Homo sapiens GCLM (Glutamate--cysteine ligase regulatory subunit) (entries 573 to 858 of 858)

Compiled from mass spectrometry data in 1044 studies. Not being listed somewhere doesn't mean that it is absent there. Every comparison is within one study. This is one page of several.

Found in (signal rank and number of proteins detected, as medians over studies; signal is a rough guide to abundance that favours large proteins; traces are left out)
- differentiated neural progenitor cells [no. 3200 of 5900 (1 study)]
- skin tumor [no. 3400 of 6500 (1 study)]
- CD4+CCR6+ T cells [no. 3000 of 5000 (1 study)]
- HFF-1 cells (Homo sapiens with Human betaherpesvirus 5) [no. 3000 of 5100 (1 study)]
- thoracic aorta [no. 3500 of 6800 (1 study)]
- Caco-2 cells (Homo sapiens with Severe acute respiratory syndrome coronavirus 2) [no. 3100 of 5200 (3 studies, 2100 to 3500)]
- breast tumor [no. 3500 of 6700 (1 study)]
- colon [no. 3200 of 5800 (2 studies, 2900 to 3600)]
- naive T cells [no. 3100 of 5400 (1 study)]
- OVCAR-3 cells [no. 4000 of 8700 (2 studies, 3300 to 4600)]
- KM12 cells [no. 3500 of 6700 (1 study)]
- SK-N-BE(2) cells [no. 3500 of 6600 (2 studies, 3000 to 4000)]
- iPSC-derived midbrain progenitor cells [no. 3500 of 6700 (1 study)]
- synovial membrane [no. 3600 of 7000 (1 study)]
- HAP1 cells [no. 3600 of 7100 (10 studies, middle half 2700 to 3900)]
- pancreatic tumor [no. 3900 of 8200 (2 studies, 3000 to 4900)]
- HFFF2 cells (Homo sapiens with Human betaherpesvirus 5) [no. 3600 of 6800 (1 study)]
- left atrium [no. 3200 of 5300 (1 study)]
- iPSC-derived cardiomyocyte differentiation culture [no. 2900 of 4400 (1 study)]
- pancreatic duct-like organoids [no. 3100 of 5200 (2 studies, 2700 to 3500)]
- CD34+ hematopoietic stem/progenitor cells [no. 3700 of 7000 (1 study)]
- pluripotent stem cells [no. 3300 of 5600 (1 study)]
- SH-SY5Y cells [no. 3800 of 7500 (11 studies, middle half 3200 to 4400)]
- right atrium [no. 3200 of 5200 (2 studies, 2900 to 3500)]
- LGG275 astrocytoma cells [no. 3200 of 5300 (1 study)]
- neural progenitor cells [no. 3600 of 6700 (2 studies, 2800 to 4500)]
- lentoid bodies [no. 4200 of 8700 (1 study)]
- stem cell-derived islets [no. 3100 of 4700 (1 study)]
- KYSE-270 cells [no. 4200 of 8300 (1 study)]
- exocrine pancreas [no. 3800 of 6700 (1 study)]
- prostate cancer organoids [no. 3900 of 7100 (1 study)]
- iPSC-derived dopaminergic neurons [no. 4300 of 8800 (1 study)]
- pleura [no. 3500 of 5500 (1 study)]
- BE(2)-C cells [no. 4000 of 7400 (1 study)]
- peripheral blood AML blasts [no. 3500 of 5500 (1 study)]
- astrocytes (Homo sapiens with Severe acute respiratory syndrome coronavirus 2) [no. 3500 of 5600 (1 study)]
- TEX cells [no. 3900 of 6800 (1 study)]
- VCaP cells [no. 3800 of 6300 (2 studies, 3700 to 3800)]
- NCI-H929 cells [no. 4400 of 8500 (1 study)]
- MCF7 and T47D cells [no. 4100 of 7400 (1 study)]
- TT cells [no. 4300 of 8100 (1 study)]
- brain [no. 3600 of 5700 (2 studies, 3000 to 4300)]
- cerebral cortex [no. 3600 of 5600 (3 studies, 2600 to 3700)]
- enteroids [no. 3800 of 6300 (1 study)]
- left ventricle [no. 3600 of 5600 (4 studies, 2600 to 4100)]
- aortic smooth muscle cells [no. 3500 of 5300 (1 study)]
- AML cells [no. 3800 of 6000 (3 studies, 2900 to 4100)]
- Hep3B2.1-7 cells [no. 3900 of 6600 (1 study)]
- SEM cells [no. 4400 of 8100 (1 study)]
- KBM-7 cells [no. 4200 of 7500 (1 study)]
- HFFF2 cells [no. 4000 of 6700 (1 study)]
- proximal tubular epithelial cells [no. 3900 of 6400 (1 study)]
- LNCaP AI cells [no. 4100 of 6700 (1 study)]
- NALM-6 cells [no. 4500 of 8100 (1 study)]
- metastatic pancreatic ductal adenocarcinoma tumor [no. 4200 of 7000 (1 study)]
- intestinal organoid monolayers (Homo sapiens with microbial community) [no. 4000 of 6300 (1 study)]
- cardiac organoids [no. 4100 of 6600 (1 study)]
- astrocytes (Homo sapiens with Human immunodeficiency virus 1 with Severe acute respiratory syndrome coronavirus 2) [no. 3800 of 5600 (1 study)]
- iPSC-derived microglia [no. 4200 of 6500 (3 studies, 1400 to 4300)]
- Ewing sarcoma cells [no. 4400 of 7300 (1 study)]
- AsPC-1 cells [no. 4300 of 6700 (1 study)]
- RC-K8 cells [no. 4700 of 7800 (1 study)]
- iPSC-derived cardiomyocytes [no. 4300 of 6500 (3 studies, 2800 to 4700)]
- iPSC-derived cardiac cells [no. 4400 of 6800 (1 study)]
- iPSC-derived retinal pigment epithelium [no. 4700 of 7600 (1 study)]
- 1BR3-hTERT cells [no. 4600 of 7400 (1 study)]
- mammary xenograft tumor (Homo sapiens with Mus musculus) [no. 4900 of 8100 (1 study)]
- retinal pigment epithelium [no. 4600 of 7100 (1 study)]
- pancreatic neuroendocrine neoplasm [no. 4500 of 7000 (1 study)]
- kidney cortex [no. 4300 of 6200 (1 study)]
- iPSC-derived neuronal cells [no. 5300 of 7600 (1 study)]
- D283 Med cells [no. 6200 of 9600 (1 study)]

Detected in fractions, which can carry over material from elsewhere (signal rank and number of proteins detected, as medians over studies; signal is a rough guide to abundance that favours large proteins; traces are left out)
- blood, depleted of abundant proteins [no. 110 of 1100 (1 study)]
- MHCC97L cells, extracellular vesicles [no. 250 of 1500 (1 study)]
- liver, RIPA-insoluble fraction [no. 250 of 1600 (1 study)]
- MDA-MB-231 cells, nucleus [no. 520 of 4600 (1 study)]
- MDA-MB-231 cells, cytosol [no. 590 of 4200 (1 study)]
- fibroblasts, cytosol (Homo sapiens with Murine respirovirus) [no. 810 of 5900 (1 study)]
- SiHa cells, cytoplasm [no. 490 of 2200 (1 study)]
- fibroblasts, cytosol [no. 880 of 6100 (1 study)]
- HEK293F cells, cytoplasm [no. 880 of 5700 (1 study)]
- A549 cells, late endosomes (Homo sapiens with Influenza A virus) [no. 1100 of 7200 (1 study)]
- K562 cells, lysosomal insoluble fraction [no. 790 of 3600 (1 study)]
- virions (Zaire ebolavirus with Homo sapiens) [no. 790 of 3300 (1 study)]
- HEK293F cells, cytosol [no. 780 of 2900 (1 study)]
- A549 cells, early endosomes (Homo sapiens with Influenza A virus) [no. 1400 of 7400 (1 study)]
- MDA-MB-231 cells, membranes [no. 1200 of 4300 (1 study)]
- LS1034 cells, culture medium [no. 1400 of 5700 (1 study)]
- BEAS-2B cells, cytoplasm [no. 1100 of 3800 (1 study)]
- SW480 cells, culture medium [no. 1300 of 5100 (1 study)]
- nasal epithelial cells, mucus [no. 1200 of 4000 (1 study)]
- foreskin fibroblasts, cytoplasm [no. 1700 of 5900 (1 study)]
- engineered vascular tissue, ECM-enriched extract (guanidine) [no. 2000 of 7800 (1 study)]
- IMR-90 cells, soluble fraction [no. 1900 of 7100 (1 study)]
- IMR-90 cells, insoluble fraction [no. 2100 of 7300 (1 study)]

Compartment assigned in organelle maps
- cytosol [U2OS cells, Flp-In 293 cells, SGBS preadipocytes, THP-1 cells, HaCaT cells, CFBE41o- cells, A549 cells]

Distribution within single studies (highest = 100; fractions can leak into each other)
- kidney cancer cell lines 100, central nervous system cancer cell lines 71, pleura cancer cell lines 65, lung cancer cell lines 64, down to pancreas cancer cell lines 33
- HCC70 cells 100, HCC1937 cells 89, HCC1954 cells 86, HCC1187 cells 71, down to MCF7 cells 36
- HCC38 cells 100, BT-20 cells 100, SUM149PT cells 71, CAL-51 cells 53, down to T47D cells 32
- MDA-MB-468 cells 100, HCC1937 cells 92, HCC2157 cells 65, HCC1599 cells 63, down to MDA-MB-453 cells 31
- SQ20B cells 100, JSQ-3 cells 58, SCC61 cells 27
- foreskin fibroblasts 100, induced pluripotent stem cells 53, embryoid bodies 42
- HT-29 cells 100, RKO cells 95, induced pluripotent stem cells 40
- foreskin fibroblasts 100, embryonic stem cells 61, embryoid bodies 38
- A-498 cells 100, Caki-2 cells 82, ACHN cells 26, ECRF24 cells 24, down to Caki-1 cells 16
- HEL92.1.7 cells 100, UT-7 cells 100, ML-2 cells 75, U-937 cells 65, down to Kasumi-1 cells 20
- RPMI-7951 cells 100, SK-MEL-3 cells 96, SK-MEL-1 cells 81, A375 cells 65, down to SH-4 cells 46
- ALL-PO cells 100, DND-41 cells 86, HPB-ALL cells 79, BE-13 cells 66, down to COG-LL-402h cells 30
- SU.86.86 cells 100, COR-L24 cells 70, KYSE-270 cells 35, TT cells 33
- HuH-1 cells 100, PLC/PRF/5 cells 24, SNU-387 cells 20, HuH-6 cells 16, down to Hep3B cells 4
- A431 cells 100, NCI-H2030 cells 71, LPS141 cells 50, K562 cells 34, down to MCF7 cells 9
- MIA PaCa-2 cells 100, Panc 10.05 cells 79, HPAC cells 46, PANC-1 cells 44, down to AsPC-1 cells 18
- HuH-1 cells 100, PLC/PRF/5 cells 24, SNU-387 cells 19, Huh-6 cells 16, down to Hep3B cells 4
- NCI-H1437 cells culture medium 100, NCI-H23 cells culture medium 19, NCI-H1975 cells culture medium 15
- GIN28 cells 100, GIN8 cells 65
- PANC-1 cells 100, PANC-1 and stellate cell co-culture 93, pancreatic stellate cells 48
- JHOC-5 cells 100, ES-2 cells 45, CaOV3 cells 41, IGROV1 cells 33, down to NIH:OVCAR-3 cells 11
- fractions of neural stem cells: cytosol 100, whole 96, nucleus 39

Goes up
- PeS-9 (4 µM, 48 h) vs DMSO vehicle [human 22Rv1 prostate cancer cells]: 2.5× (n=3)
- riboflavin-deficient vs 1 µM riboflavin medium, 96 h [human A375 melanoma cells]: 1.9× (n=5)
- riboflavin-deficient vs 1 µM riboflavin medium, 144 h [human A375 melanoma cells]: 2.4× (n=5)
- interferon-gamma vs untreated [immortalized fetal human astrocytes (SV40)]: 1.6× (n=3)
- 7 days storage vs immediate processing, citrate tube [large extracellular vesicles isolated from blood plasma of healthy adults]: 9.9× (n=3)
- 20 µM E2 vs untreated [human BT474 breast cancer cells]: 2.3× (n=4)
- trastuzumab-resistant vs parental [human BT-474 breast cancer cells]: 2×
- BT-549 triple-negative breast cancer cells vs non-tumorigenic MCF-10A cells [human BT-549 breast cancer cells vs human MCF-10A breast epithelial cells]: 10× (n=9)
- SARS-CoV-2 infection (24 h) vs mock [human Calu-3 cells]: 1.8× (n=3)
- PCM554 vs control [human colon cancer epithelial cells in culture]: 2.4× (n=3)
- covalent PIN1 inhibitor CL41 vs DMSO [cultured human cells]: 3× (n=2)
- covalent PIN1 inhibitor CL71 vs DMSO [cultured human cells]: 2.5× (n=2)
- covalent PIN1 inhibitor CL74 vs DMSO [cultured human cells]: 2.6× (n=2)
- conversion into adipocyte-like cells vs non-converted fibroblasts [normal human dermal fibroblasts cultured in vitro]: 12× (n=6)
- 120 days of differentiation vs undifferentiated stem cells [human neocortex-derived neuroepithelial stem cell cultures]: 1.6× (n=2)
- embryoid body differentiation vs undifferentiated stem cells [embryoid bodies differentiated from human HS980 embryonic stem cells vs human HS980 embryonic stem cells]: 1.6× (n=3)
- polychromatophilic stage vs late basophilic stage [FACS-sorted erythroid cells from in vitro differentiation of human CD34+ hematopoietic stem and progenitor cells]: 1.6× (n=4)
- orthochromatic stage vs polychromatophilic stage [FACS-sorted erythroid cells from in vitro differentiation of human CD34+ hematopoietic stem and progenitor cells]: 1.6× (n=4)
- CDDO-Me vs untreated [parental human NCI-H1299 lung adenocarcinoma cells]: 3.2× (n=3)
- CDDO-Me vs untreated, in uninduced ZNF746 line [human NCI-H1299 lung adenocarcinoma cells with doxycycline-inducible ZNF746]: 3.1× (n=3)
- CDDO-Me vs no CDDO-Me, with doxycycline-induced ZNF746 [human NCI-H1299 lung adenocarcinoma cells with doxycycline-inducible ZNF746]: 2.4× (n=3)
- Melissa officinalis extract (375 µg/ml, 48 h) vs vehicle control [human HCT116 colorectal carcinoma cells]: 1.4× (n=3)
- BRG1 knockout after 8 months vs early time point [human HCT116 colorectal cancer cells]: 1.7× (n=2)
- auranofin vs untreated control [human HCT116 colorectal carcinoma cells]: 8.1× (n=3)
- auxin-induced UPF1 depletion (24 h) vs DMSO [human HCT116 cells with auxin-inducible degron-tagged UPF1]: 1.7× (n=4)
- MLN4924 (2 µM, 24 h) vs DMSO [human HEK293T cells]: 2.4× (n=3)
- MG132 vs DMSO in complete medium [human HEK293T cells]: 2× (n=4)
- MLN4924 vs DMSO in complete medium [human HEK293T cells]: 3.4× (n=4)
- MG132 vs DMSO in cysteine-free medium [human HEK293T cells]: 2.4× (n=4)
- MLN4924 vs DMSO in cysteine-free medium [human HEK293T cells]: 3.9× (n=4)
- 0.2 mM CoCl2 (24 h) vs untreated [human HEK293T cells]: 1.5× (n=3)
- day 11 vs day 7 of culture [human hematopoietic stem cells cultured ex vivo]: 2.2× (n=4)
- HNF4A DNA-binding domain deletion vs wild type, at day 16 [immature hepatocytes (day 16 of differentiation) derived from human embryonic stem cells]: 2.2× (n=4)
- elesclomol with CuCl2 vs vehicle (DMSO) [human HT-1080 fibrosarcoma cells]: 1.8× (n=3)
- RSL3 vs vehicle (DMSO) [human HT-1080 fibrosarcoma cells]: 1.6× (n=3)
- PSTK knockout vs wild type [human HT-1080 cells]: 3.2× (n=5)
- PSTK knockout vs wild type, both treated with BSO [human HT-1080 cells]: 3.8× (n=5)
- 25 µM mitragynine (24 h) vs DMSO vehicle [human HT-29 colorectal adenocarcinoma cells]: 2.7× (n=5)
- 50 µM mitragynine (24 h) vs DMSO vehicle [human HT-29 colorectal adenocarcinoma cells]: 3.2× (n=5)
- 10 µM DUBTAC A1 (48 h) vs DMSO [human Huh7 cells]: 1.6× (n=3)
- day 7 vs day 0 of differentiation [human imBMEP-A immortalized bone marrow erythroid progenitor cells]: 2.4× (n=8)
- Inflachromene (5 days) vs untreated [proliferative early-passage human IMR90 lung fibroblasts]: 2.4× (n=3)
- serum starvation (0.01% FBS, 1 day) vs complete medium [proliferative early-passage human IMR90 lung fibroblasts]: 1.5× (n=3)
- induced hepatocytes vs iPSCs, both control [induced hepatocytes differentiated from human iPSCs in culture vs human induced pluripotent stem cells]: 1.6× (n=5)
- aneurysm tissue without thrombus vs control aorta [infrarenal abdominal aorta tissue from human adults]: 2.9× (n=5)
- TNFα and IL-1β stimulation (14 days) vs unstimulated [small extracellular vesicles from the supernatant of human iPSC-derived astrocytes]: 2.7× (n=5)
- IFNγ plus LPS (48 h) vs untreated [macrophages differentiated from human induced pluripotent stem cells]: 1.5× (n=3)
- apical-out suspension culture vs Matrigel culture, both in differentiation medium for 6 days [human jejunal enteroids derived from adult stem cells]: 2.2× (n=4)
- apalutamide-resistant vs parental [human LNCaP prostate cancer cells grown as 3D organoids in matrix]: 1.6× (n=4)
- compound T (48 h) vs DMSO [human LNCaP cells]: 2.9× (n=3)
- CL1-5 cell line vs CL1-0 cell line [membrane proteins from human lung adenocarcinoma cell lines]: quantified only in CL1-5 (n=3)
- TGF-β1 (10 days) vs untreated [human MCF10A cells]: 1.5× (n=2)
- FGF2 (24 h) vs control [human MCF-7 breast cancer cells]: 1.8× (n=3)
- FGF4 (24 h) vs control [human MCF-7 breast cancer cells]: 1.9× (n=3)
- cisplatin-resistant vs cisplatin-sensitive [human MDA-MB-231 triple-negative breast cancer cells]: 1.6× (n=3)
- TR-57 (150 nM, 48 h) vs DMSO vehicle [human MDA-MB-231 triple-negative breast cancer cells]: 1.9× (n=11)
- MDA-MB-231 triple-negative breast cancer cells vs non-tumorigenic MCF-10A cells [human MDA-MB-231 breast cancer cells vs human MCF-10A breast epithelial cells]: 13× (n=9)
- doxycycline-induced EWSR1-FLI1 knockdown vs untreated [human MHH-ES-1 Ewing sarcoma cells with doxycycline-inducible EWSR1-FLI1 shRNA]: 1.7× (n=3)
- doxycycline-induced CDS2 knockout vs DMSO vehicle [human OMM2.5 uveal melanoma cells expressing Cas9 with a doxycycline-inducible CDS2 sgRNA]: 1.6× (n=3)
- 3 nM carfilzomib (16 h) vs DMSO [human OPM2 multiple myeloma cells]: 1.4× (n=3)
- BCL2 inhibitor (72 h) vs DMSO [human high-grade serous ovarian cancer cells]: 1.5× (n=3)
- day 59 duct-like organoids vs day 13 pancreatic progenitors [pancreatic cells differentiated in vitro from human embryonic stem cell line HUES8]: 1.3× (n=3)
- CDDO vs DMSO vehicle [Triton X-100 soluble fraction of human pancreatic islets]: 1.9× (n=4)
- doxycycline-induced EWSR1-FLI1 knockdown vs untreated [human RD-ES Ewing sarcoma cells with doxycycline-inducible EWSR1-FLI1 shRNA]: 1.7× (n=3)
- 48 h after enzymatic dissociation vs undissociated monolayer [human induced pluripotent stem cell-derived retinal pigment epithelium monolayers]: 1.3× (n=3)
- 10 µM TBBPA vs DMSO (8 days) [in vitro differentiated human SGBS adipocytes]: 2.2× (n=4)
- CDDO-Me vs untreated [parental human SH-SY5Y neuroblastoma cells]: 2.3× (n=3)
- CDDO-Me vs untreated, in uninduced ZNF746 line [human SH-SY5Y neuroblastoma cells with doxycycline-inducible ZNF746]: 2.4× (n=3)
- CDDO-Me vs no CDDO-Me, with doxycycline-induced ZNF746 [human SH-SY5Y neuroblastoma cells with doxycycline-inducible ZNF746]: 1.9× (n=3)
- heterozygous USP7 knockout vs wild type, undifferentiated [human SH-SY5Y neuroblastoma cells]: 1.8× (n=3)
- FT671 vs DMSO, undifferentiated [human SH-SY5Y neuroblastoma cells]: 2× (n=3)
- 10-fold excess cysteine vs complete medium (24 h) [human SKBR3 cells]: 1.8× (n=3)
- 2 days after wounding vs 1 day after wounding [full-thickness skin biopsies from leg wounds of healthy older adults]: 1.6× (n=14)
- 7 days after wounding vs 1 day after wounding [full-thickness skin biopsies from leg wounds of healthy older adults]: 1.6× (n=14)
- CDS2 knockout vs control sgRNA [human SK-MEL-2 melanoma cells]: 1.6× (n=4)
- periprosthetic joint infection vs non-infectious arthroplasty failure [sonicate fluid from arthroplasty components removed at revision surgery from people]: 4.1× (n=24)
- acidic pH 6.4 vs pH 7.4, both in hypoxia [human SW1222 colorectal cancer cells]: 1.6× (n=3)
- EL133 vs DMSO [human U2OS cells]: 2.9× (n=4)
- Bardoxolone vs DMSO [human U2OS cells]: 2.9× (n=4)
- prostratin vs untreated [human U937 promonocytic cells]: 1.9× (n=3)
- 0.5 mM glyoxal (48 h) vs untreated [primary human umbilical vein endothelial cells (HUVEC)]: 1.9× (n=4)
- 1 mM glyoxal (48 h) vs untreated [primary human umbilical vein endothelial cells (HUVEC)]: 2.5× (n=4)
- laminar shear stress vs static [human umbilical vein endothelial cells (HUVEC) cultured under flow or static conditions]: 1.8× (n=4)
- oscillatory shear stress vs static [human umbilical vein endothelial cells (HUVEC) cultured under flow or static conditions]: 1.6× (n=4)
- reconditioning with whole blood vs decellularized [tissue-engineered human veins]: 3.9× (n=15)
- etoposide-resistant WERI-ETOR vs parental WERI-RB1 [human WERI-RB1 retinoblastoma cells]: 3.1× (n=5)

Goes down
- osteogenic induction for 14 days vs growth medium (day 0), mock control cells [human ASC/TERT1 adipose-derived mesenchymal stem cells carrying an empty vector]: 1.9× (n=3)
- cortical organoids (IDMA medium) vs undifferentiated iPSCs [10-week cortical organoids differentiated from human induced pluripotent stem cells vs human induced pluripotent stem cells (UCLiOO017-A-1 line)]: 1.8× (n=3)
- cortical organoids (BrainPhys medium) vs undifferentiated iPSCs [10-week cortical organoids differentiated from human induced pluripotent stem cells vs human induced pluripotent stem cells (UCLiOO017-A-1 line)]: 1.8× (n=3)
- everolimus vs DMSO [CT5-3hTERT cancer-associated fibroblast spheroids]: 1.6× (n=3)
- STM METTL3 inhibitor vs DMSO [cultured human cells]: 1.4× (n=4)
- 14 days of differentiation (PBS) vs undifferentiated [human neural stem cells differentiated in culture for 14 days vs human neural stem cells in culture]: 1.7× (n=3)
- embryoid body differentiation vs undifferentiated stem cells [embryoid bodies differentiated from human H9 embryonic stem cells vs human H9 embryonic stem cells]: 1.6× (n=3)
- STIL vs FOXJ1-negative epithelium [laser-microdissected epithelial cells from human fallopian tube lesions and high-grade serous carcinoma]: 1.7× (n=8)
- invasive carcinoma vs FOXJ1-negative epithelium [laser-microdissected epithelial cells from human fallopian tube lesions and high-grade serous carcinoma]: 1.6× (n=6)
- PNPLA3-I148M vs wild-type PNPLA3, both treated with oleic acid for 16 h [human Hep3B hepatoma cells with endogenous PNPLA3 (HiBiT-tagged)]: 1.3× (n=8)
- HCMV infection (72 h) vs mock, in wild-type cells [human HFF-1 foreskin fibroblasts]: 1.8× (n=4)
- Torin2 (24 h) vs DMSO [human HMC3 microglial cells]: 1.5× (n=3)
- CD44 siRNA knockdown vs control [human Hs578T breast cancer cells]: 1.6× (n=3)
- day 2 vs day 0 of neuronal differentiation [H9 human embryonic stem cells differentiating into induced neurons by NGN2 induction]: 1.3× (n=2)
- day 4 vs day 0 of neuronal differentiation [H9 human embryonic stem cells differentiating into induced neurons by NGN2 induction]: 1.7× (n=2)
- day 6 vs day 0 of neuronal differentiation [H9 human embryonic stem cells differentiating into induced neurons by NGN2 induction]: 1.8× (n=2)
- day 8 vs day 0 of neuronal differentiation [H9 human embryonic stem cells differentiating into induced neurons by NGN2 induction]: 1.8× (n=2); this study has 2 more such comparisons
- iPSC 201B7 vs parental dermal fibroblasts [human induced pluripotent stem cells 201B7 vs human dermal fibroblasts HDF1388 in culture]: 3.4× (n=3)
- day 60 vs day 5 of maturation, cTnC D65A mutant [human iPSC-derived cardiomyocytes]: 3.8× (n=3)
- day 3 of neuronal differentiation vs undifferentiated iPSCs [human KOLF2.1J iPSCs differentiated into neurons in culture]: 1.6× (n=5)
- day 7 of neuronal differentiation vs undifferentiated iPSCs [human KOLF2.1J iPSCs differentiated into neurons in culture]: 4× (n=5)
- day 10 of neuronal differentiation vs undifferentiated iPSCs [human KOLF2.1J iPSCs differentiated into neurons in culture]: 4.2× (n=5)
- day 14 of neuronal differentiation vs undifferentiated iPSCs [human KOLF2.1J iPSCs differentiated into neurons in culture]: 5.1× (n=5); this study has 2 more such comparisons
- day 1 vs day 0 of doxycycline-induced NGN3 differentiation [human NGN3-inducible iPSC-derived neurons (NGN3m line) differentiated in culture]: 1.6× (n=3)
- day 3 vs day 0 of doxycycline-induced NGN3 differentiation [human NGN3-inducible iPSC-derived neurons (NGN3m line) differentiated in culture]: 1.7× (n=3)
- day 7 of differentiation vs day 0 iPSCs [human Ff-I01 iPSCs differentiated into hepatocyte-like cells in 2D culture]: 2× (n=3)
- day 9 of differentiation vs day 0 iPSCs [human Ff-I01 iPSCs differentiated into hepatocyte-like cells in 2D culture]: 1.9× (n=3)
- day 11 of differentiation vs day 0 iPSCs [human Ff-I01 iPSCs differentiated into hepatocyte-like cells in 2D culture]: 2.4× (n=3)
- day 13 of differentiation vs day 0 iPSCs [human Ff-I01 iPSCs differentiated into hepatocyte-like cells in 2D culture]: 2.4× (n=3)
- day 17 of differentiation vs day 0 iPSCs [human Ff-I01 iPSCs differentiated into hepatocyte-like cells in 2D culture]: 2.3× (n=2)
- erdafitinib-resistant vs parental [human JMSU1 bladder cancer cells]: 2.2× (n=3)
- heat shock (2 h recovery) vs mock shock [NP-40-soluble proteins of human K562 cells]: 1.3× (n=3)
- day 15 of differentiation vs day 0, wild type [human LUHMES cells differentiated towards neurons in culture]: 3.1× (n=3)
- day 10 vs day 1 of differentiation, without IGF1 [primary human myotubes differentiated in culture from skeletal muscle myoblasts in serum-free medium]: 2× (n=4)
- day 10 vs day 1 of differentiation, with IGF1 [primary human myotubes differentiated in culture from skeletal muscle myoblasts in serum-free medium]: 1.8× (n=4)
- 500 nM brequinar (7 days) vs DMSO [human PaTu-8902 pancreatic cancer cells]: 1.7× (n=3)
- 5 uM brequinar (7 days) vs DMSO [human PaTu-8902 pancreatic cancer cells]: 1.5× (n=3)
- day 3 vs day 0 of neuronal induction, 2D culture [human ReNcell neural stem cells differentiated into neurons]: 1.5× (n=2)
- palbociclib 6 days vs 2 days [human RPE1 cells arrested in G1 with palbociclib]: 1.4× (n=3)
- 3D culture vs 2D culture [human SK-HEP-1 hepatocellular carcinoma cells]: 1.6× (n=4)
- 4 days vs 0 min of differentiation [human pluripotent stem cells differentiating into cerebral organoids]: 1.4× (n=4)
- 8 days vs 0 min of differentiation [human pluripotent stem cells differentiating into cerebral organoids]: 1.3× (n=4)
- hypoxia vs normoxia, both at pH 7.4 [human SW1222 colorectal cancer cells]: 1.9× (n=3)
- PMA-differentiated M0 macrophages vs undifferentiated THP-1 monocytes [PMA-differentiated human THP-1 macrophages vs human THP-1 cells]: 1.7× (n=3)

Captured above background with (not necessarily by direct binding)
- NDUFA9 pull-down vs mitochondrial-targeted control, empty vector, DMSO [streptavidin pull-downs of mitochondrial fractions from human cultured cells expressing TurboID (BF) fusions]: 2.4× (n=3)
- ATP5A pull-down vs mitochondrial-targeted control, empty vector, DMSO [streptavidin pull-downs of mitochondrial fractions from human cultured cells expressing TurboID (BF) fusions]: 2.3× (n=3)
- RPN1-biotin pull-down vs untagged wild-type control, not cross-linked [streptavidin pull-downs from human HCT116 cells]: 2.9× (n=2)
- K57A-Rlig1 pull-down vs bead control, menadione-treated cells [pull-downs with recombinant K57A-Rlig1 from lysates of human HEK293 Rlig1-knockout cells vs pull-downs with beads alone from lysates of human HEK293 Rlig1-knockout cells]: quantified only in K57A-Rlig1 (n=3)
- GlcNAz labeling vs no GlcNAz [GlcNAz click-chemistry pull-downs from human HEK293T cells]: 7.9× (n=3)
- Af1521 beads vs empty beads, with wild-type PARP14 expressed [Af1521 macrodomain pull-downs from human HEK293T cells expressing YFP-PARP14 vs empty control-bead pull-downs from human HEK293T cells expressing YFP-PARP14]: 3.7× (n=5, technical repeats)
- Af1521 beads vs empty beads, with macrodomain 1 mutant PARP14 expressed [Af1521 macrodomain pull-downs from human HEK293T cells expressing YFP-PARP14 vs empty control-bead pull-downs from human HEK293T cells expressing YFP-PARP14]: 3.2× (n=5, technical repeats)
- CEP70 CC1-2 fragment pull-down vs RAF1 control pull-down [anti-FLAG pull-downs from human HEK293T cells transfected with N-terminal Strep-Flag-tagged constructs]: quantified only in CEP70 CC1-2 (n=6)
- APEX2-CCNF biotinylation with biotin-phenol vs without biotin-phenol [streptavidin pull-downs from human SH-SY5Y cells stably expressing myc-APEX2-CCNF]: quantified only in with biotin-phenol (n=3)

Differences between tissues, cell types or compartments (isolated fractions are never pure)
- density fraction 4 (endo-lysosomal-enriched EVs) vs fraction 1 (plasma membrane-enriched EVs) [extracellular vesicles isolated by density gradient from postmortem brain tissue of individuals with Alzheimer's disease]: 3× higher (n=8)
- CAF secretome vs colorectal cancer cell secretome [Homo sapiens culture medium]: 1.4× higher (n=9)
- nucleus vs cytosol, resting cells [Homo sapiens CD4+ T cells]: 5× lower (n=3)
- membrane/organelle fraction vs cytosol, resting cells [Homo sapiens CD4+ T cells]: 3.8× lower (n=3)
- CD8+ T cells vs B cells [Homo sapiens]: 2.2× higher (n=4)
- nucleus vs cytoplasm in mock-infected cells [Homo sapiens cultured cells]: 4.4× lower (n=4)
- embryonic stem cells vs foreskin fibroblasts [Homo sapiens]: 2.2× lower (n=3)
- FOXJ1-positive vs FOXJ1-negative epithelium [laser-microdissected epithelial cells from human fallopian tube lesions and high-grade serous carcinoma]: 3.2× higher (n=25)
- fibroblasts vs iPSCs [Homo sapiens]: 1.9× higher (n=3)
- foreskin fibroblasts vs H9 embryonic stem cells [Homo sapiens]: 1.6× higher (n=3)
- foreskin fibroblasts vs HS980 embryonic stem cells [Homo sapiens]: 1.5× higher (n=3)
- HCT116 vs HCT15 cells, both with BSA vehicle [Homo sapiens]: 1.6× higher (n=6)
- nuclear fraction vs cytoplasmic fraction [Homo sapiens HEK293F cells]: 3.2× lower (n=4)
- HLE cells vs PH5CH hepatocytes [Homo sapiens]: 1.5× higher (n=3)
- HT-29 cells vs iPSCs [Homo sapiens]: 2.5× higher (n=3)
- HUVECs vs iPSCs [Homo sapiens]: 2.2× higher (n=3)
- hiPS cells vs HEK293 cells, both carrying inducible KRAB-dCas9 [Homo sapiens]: 2× lower (n=3)
- neurites vs somata, wild-type ZNF804A [Homo sapiens iPSC-derived cortical neurons]: 3.5× higher (n=5)
- KURAMOCHI vs NIHOVCAR3 cells [Homo sapiens]: 2.4× higher (n=6)
- KURAMOCHI vs CAOV3 cells [Homo sapiens]: 1.5× lower (n=6)
- MCF-7 vs HEK293 cells [Homo sapiens]: 2.6× lower (n=3)
- nucleus vs whole cell input [human neural stem cells]: 2.3× lower (n=4)
- nucleus vs cytosol [human neural stem cells]: 2.6× lower (n=4)
- hSYN1::dTomato+ neurons vs SOX2::EGFP+ progenitors at day 90 [Homo sapiens]: 1.5× lower (n=3)
- islets vs exocrine tissue, non-pregnant [Homo sapiens]: 2.3× higher (n=6)
- RKO cells vs iPSCs [Homo sapiens]: 2.4× higher (n=3)
- extracellular vesicles vs whole cell lysate [Homo sapiens trophectoderm stem cells]: 1.8× higher (n=6)

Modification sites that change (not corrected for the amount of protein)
- K90 acetylation (P48507): KANSL2 knockout vs wild type [human JJN3 multiple myeloma cells]: 1.5× lower (n=4)
- T17 phosphorylation (P48507): 10% serum (10 min) vs untreated [human ML-1 cells]: 2.3× higher (n=4)